Equus caballus ARHGDIB (Rho GDP dissociation inhibitor beta) [A0A9L0TM36]

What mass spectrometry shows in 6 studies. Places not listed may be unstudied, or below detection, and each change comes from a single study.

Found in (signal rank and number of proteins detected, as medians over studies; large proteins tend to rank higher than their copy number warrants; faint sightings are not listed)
• left ventricle | #640 of 3600 (2 studies, 480 to 800)
• right atrium | #680 of 3900 (2 studies, 510 to 850)
• left atrium | #680 of 3800 (2 studies, 560 to 800)
• right ventricle | #790 of 4600 (1 study)
• common digital extensor tendon | #930 of 3800 (1 study)
• superficial digital flexor tendon | #1000 of 4600 (1 study)
• deep digital flexor tendon | #980 of 3900 (1 study)
• dental pulp | #470 of 880 (1 study)
• myofibroblasts | #1000 of 3200 (1 study)
• endometrium | #1100 of 2000 (1 study)